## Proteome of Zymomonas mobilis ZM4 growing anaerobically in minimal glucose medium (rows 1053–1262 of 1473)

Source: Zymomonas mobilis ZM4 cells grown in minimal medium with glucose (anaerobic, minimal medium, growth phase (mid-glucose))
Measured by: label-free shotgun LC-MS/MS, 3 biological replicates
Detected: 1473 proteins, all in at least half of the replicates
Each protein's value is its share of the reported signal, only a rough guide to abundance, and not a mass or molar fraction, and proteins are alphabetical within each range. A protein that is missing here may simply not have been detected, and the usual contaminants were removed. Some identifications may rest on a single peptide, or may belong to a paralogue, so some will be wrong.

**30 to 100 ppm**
id,name
ftsQ,Cell division protein FtsQ
pth,Peptidyl-tRNA hydrolase
queF,NADPH-dependent 7-cyano-7-deazaguanine reductase
rluD,Ribosomal large subunit pseudouridine synthase D
rsmG,Ribosomal RNA small subunit methyltransferase G
ssuB,Aliphatic sulfonates import ATP-binding protein SsuB
trmD,tRNA (guanine-N(1)-)-methyltransferase
xseB,Exodeoxyribonuclease 7 small subunit
ybeY,Endoribonuclease YbeY
ZMO0011,RiboL-PSP-HEPN domain-containing protein
ZMO0022,Cysteine-rich domain-containing protein
ZMO0037,PTS IIA-like nitrogen-regulatory protein PtsN
ZMO0039,
ZMO0057,Phage protein
ZMO0068,Sel1 domain protein repeat-containing protein
ZMO0092,Uncharacterized protein
ZMO0121,Replication-associated recombination protein A
ZMO0124,ATPase-like protein
ZMO0133,Sel1 domain protein repeat-containing protein
ZMO0174,SnoaL
ZMO0190,"Transcriptional regulator, RpiR family"
ZMO0231,Uncharacterized protein
ZMO0243,Uncharacterized protein
ZMO0264,Aspartyl protease
ZMO0307,Capsule polysaccharide biosynthesis protein
ZMO0315,C-type lysozyme inhibitor domain-containing protein
ZMO0346,Ammonium transporter
ZMO0356,Cell shape-determining protein MreC
ZMO0428,FeS assembly SUF system protein
ZMO0459,"Lipoprotein releasing system, transmembrane protein, LolC/E family"
ZMO0497,
ZMO0507,Protein ZMO0507
ZMO0509,Uncharacterized protein
ZMO0597,Uncharacterized protein
ZMO0598,Integrase family protein
ZMO0606,Flagellar protein FlgJ N-terminal domain-containing protein
ZMO0614,Flagellar basal body rod protein FlgB
ZMO0631,"Sigma54 specific transcriptional regulator, Fis family"
ZMO0632,
ZMO0642,Flagellar protein FliL
ZMO0659,"HAD-superfamily subfamily IB hydrolase, TIGR01490"
ZMO0675,"Transcriptional regulator, LysR family"
ZMO0695,Uncharacterized protein
ZMO0703,Acyl-peptide hydrolase
ZMO0706,
ZMO0710,DUF2066 domain-containing protein
ZMO0747,DUF3617 family protein
ZMO0758,Isochorismatase hydrolase
ZMO0770,Magnesium transporter MgtE
ZMO0846,Sodium/hydrogen exchanger
ZMO0850,"Sigma54 specific transcriptional regulator, Fis family"
ZMO0907,Glucans biosynthesis glucosyltransferase H
ZMO0920,C-type lysozyme inhibitor domain-containing protein
ZMO0939,Guanine deaminase
ZMO0947,Glycosyl transferase family 2
ZMO0961,Cytochrome c class I
ZMO0972,Hopanoid biosynthesis associated glycosyl transferase protein HpnI
ZMO0984,Peptidase M23
ZMO0998,
ZMO1041,NUDIX hydrolase
ZMO1057,GCN5-related N-acetyltransferase
ZMO1081,CobQ/CobB/MinD/ParA nucleotide binding domain-containing protein
ZMO1088,
ZMO1094,Beta-lactamase domain protein
ZMO1125,histidine kinase
ZMO1143,Chloramphenicol acetyltransferase
ZMO1164,Phosphate regulon transcriptional regulatory protein PhoB
ZMO1194,DNA protecting protein DprA
ZMO1197,
ZMO1231,Single-stranded-DNA-specific exonuclease RecJ
ZMO1277,
ZMO1295,
ZMO1306,Hemolysin A
ZMO1317,Thymidylate kinase
ZMO1352,Inner membrane protein YbhL
ZMO1365,diguanylate cyclase
ZMO1386,5-bromo-4-chloroindolyl phosphate hydrolysis protein
ZMO1391,Diacylglycerol kinase catalytic region
ZMO1403,Peptidase M23
ZMO1432,Fusaric acid resistance protein conserved region
ZMO1455,Resolvase domain protein
ZMO1497,Amino acid permease-associated region
ZMO1540,FeoA family protein
ZMO1561,Short-chain dehydrogenase/reductase SDR
ZMO1568,TonB-dependent receptor
ZMO1581,Antibiotic biosynthesis monooxygenase
ZMO1602,Acyl-CoA:diacylglycerol acyltransferase
ZMO1625,
ZMO1631,TonB-dependent siderophore receptor
ZMO1644,DEAD/DEAH box helicase domain protein
ZMO1650,Beta-lactamase
ZMO1655,"Antioxidant, AhpC/TSA family protein"
ZMO1660,Rap1a immunity protein domain-containing protein
ZMO1704,Peptidase S16 lon domain protein
ZMO1743,"Bis(5'nucleosyl)-tetraphosphatase, ApaH"
ZMO1748,"Transcriptional regulator, ArsR family"
ZMO1766,Mg2 transporter protein CorA family protein
ZMO1781,MscS Mechanosensitive ion channel
ZMO1788,Uncharacterized protein
ZMO1806,Acetyltransferase
ZMO1808,Uncharacterized protein
ZMO1811,
ZMO1813,
ZMO1818,4Fe-4S ferredoxin iron-sulfur binding domain protein
ZMO1851,Flavodoxin
ZMO1872,DUF4230 domain-containing protein
ZMO1874,BolA family protein
ZMO1884,
ZMO1892,Lipoprotein
ZMO1896,
ZMO1903,Hydroxymethylbilane synthase
ZMO1932,Uncharacterized protein
ZMO1945,Phenazine biosynthesis protein PhzF family
ZMO1950,Aminotransferase
ZMO1975,Ornithine cyclodeaminase/mu-crystallin
ZMO1992,Carboxymethylenebutenolidase
ZMO2012,Carrier domain-containing protein
ZMO2023,peptidoglycan lytic exotransglycosylase
ZMOp32x011,
ZMOp33x018,
ZMOp33x031,
ZMOp36x018,
ZMOp39x034,

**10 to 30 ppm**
gene,description
aroK,Shikimate kinase
ccmE,Cytochrome c-type biogenesis protein CcmE
coaX,Type III pantothenate kinase
dnaA,Chromosomal replication initiator protein DnaA
grp,Glutamate uptake regulatory protein
hemH,Ferrochelatase
ihfA,Integration host factor subunit alpha
lexA,LexA repressor
lolD,Lipoprotein-releasing system ATP-binding protein LolD
miaA,tRNA dimethylallyltransferase
rlmH,Ribosomal RNA large subunit methyltransferase H
rnhA,Ribonuclease H
sacC,Extracellular sucrase
truA,tRNA pseudouridine synthase A
ZMO0020,LUD domain-containing protein
ZMO0028,Restriction endonuclease
ZMO0043,Nucleoside triphosphate pyrophosphatase
ZMO0059,Glycerate kinase
ZMO0110,Glycosyl transferase family 2
ZMO0173,Cell division protein ZapA
ZMO0233,SnoaL-like domain-containing protein
ZMO0293,Sugar transporter
ZMO0314,Cardiolipin synthase
ZMO0321,dihydrofolate reductase
ZMO0345,Endonuclease/exonuclease/phosphatase
ZMO0403,Ppx/GppA phosphatase
ZMO0472,RpsU-divergently transcribed protein
ZMO0488,Lipoprotein
ZMO0548,histidine kinase
ZMO0601,histidine kinase
ZMO0754,Sterol-binding domain protein
ZMO0785,Putative pre-16S rRNA nuclease
ZMO0809,UPF0235 protein ZMO0809
ZMO0893,Beta-lactamase
ZMO0909,Glycosyl transferase group 1
ZMO0915,P-type Cu(+) transporter
ZMO0928,Peptidase S58 DmpA
ZMO0952,
ZMO0956,Ubiquinol-cytochrome c reductase iron-sulfur subunit
ZMO1012,Uncharacterized protein
ZMO1018,Phospholipid/cholesterol/gamma-HCH transport system permease protein
ZMO1020,ornithine decarboxylase
ZMO1026,Uncharacterized protein
ZMO1042,TPM domain-containing protein
ZMO1065,"Phage shock protein C, PspC"
ZMO1121,"Transcriptional regulator, MerR family"
ZMO1129,Uncharacterized protein
ZMO1158,Aspartate racemase
ZMO1169,ATPase BadF/BadG/BcrA/BcrD type
ZMO1232,Glycosyl transferase group 1
ZMO1252,Cytochrome c biogenesis factor-like protein
ZMO1276,Uncharacterized protein
ZMO1322,"Two component transcriptional regulator, winged helix family"
ZMO1326,PTS system fructose subfamily IIA component
ZMO1327,"Phosphocarrier, HPr family"
ZMO1393,Permease YjgP/YjgQ family protein
ZMO1399,Fatty acid hydroxylase
ZMO1433,DNA-directed DNA polymerase
ZMO1461,Aminoglycoside phosphotransferase
ZMO1473,Uncharacterized protein
ZMO1510,
ZMO1554,Ribosomal RNA small subunit methyltransferase E
ZMO1578,Short-chain dehydrogenase/reductase SDR
ZMO1579,Hydrolases of the alpha/beta superfamily K06889
ZMO1603,Beta-lactamase hydrolase-like protein phosphatase-like domain-containing protein
ZMO1611,DUF3618 domain-containing protein
ZMO1628,PepSY-associated TM helix domain protein
ZMO1679,AMP nucleosidase
ZMO1696,Zinc-type alcohol dehydrogenase-like protein
ZMO1739,"Signal transduction histidine kinase, LytS"
ZMO1859,Carbohydrate-selective porin OprB
ZMO1877,Glutamine cyclotransferase
ZMO1880,Uncharacterized protein
ZMO1917,8-amino-7-oxononanoate synthase
ZMO1921,
ZMO1944,"Transcriptional regulator, GntR family with aminotransferase domain"
ZMO1949,Ribosyldihydronicotinamide dehydrogenase (Quinone)
ZMO1961,DUF2336 domain-containing protein
ZMO1979,Chromosome partitioning protein ParA
ZMO1989,Methylated-DNA/protein-cysteine methyltransferase
ZMO1997,Protoporphyrinogen IX oxidase
ZMO2007,DUF2155 domain-containing protein
ZMOp33x003,
ZMOp33x008,
ZMOp36x027,
ZMOp36x039,
ZMOp36x040,